Title: Vacuolar ATPase assembly factor VMA21 (Vma21), Rattus norvegicus

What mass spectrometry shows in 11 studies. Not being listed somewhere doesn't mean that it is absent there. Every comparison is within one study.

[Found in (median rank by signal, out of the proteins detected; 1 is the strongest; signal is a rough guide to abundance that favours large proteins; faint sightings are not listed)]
- cerebellum molecular layer  no. 880 of 5100 (1 study)
- cerebellar white matter  no. 990 of 4900 (1 study)
- spinal cord  no. 2200 of 6700 (2 studies, 2100 to 2300)
- NR8383 cells  no. 2200 of 6000 (1 study)
- glomerulus  no. 2400 of 6200 (1 study)
- frontal cortex  no. 2500 of 4800 (1 study)
- hippocampus  no. 3600 of 8500 (2 studies, 1400 to 5700)
- INS-1E cells  no. 4600 of 10000 (1 study)
- kidney tubules  no. 3800 of 5900 (1 study)
- bone marrow mesenchymal stromal cells  no. 4900 of 7300 (1 study)

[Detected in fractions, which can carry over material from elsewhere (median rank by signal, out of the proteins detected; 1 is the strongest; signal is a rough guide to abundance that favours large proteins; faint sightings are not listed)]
- INS-1E cells, membranes  no. 2600 of 9300 (1 study)

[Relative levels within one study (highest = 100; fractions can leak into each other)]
- angiotumoroids 100, tumor cell spheroids 60, microvascular fragment spheroids 43
- fractions of INS-1E cells: membranes 100, whole 39, nucleus 18

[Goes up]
- angiotumoroids of primary rat breast tumor cells co-cultured with adipose-derived microvascular fragments in low-attachment culture vs spheroids of rat adipose-derived microvascular fragments grown in low-attachment culture | angiotumoroid (tumor cells plus microvascular fragments) vs microvascular fragment spheroid | 2.3-fold (n=4)

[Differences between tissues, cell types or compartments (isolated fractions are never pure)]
- Rattus norvegicus INS-1E cells | membrane fraction vs total lysate | 2-fold higher (n=3)
- Rattus norvegicus INS-1E cells | nucleus vs total lysate | 2.3-fold lower (n=3)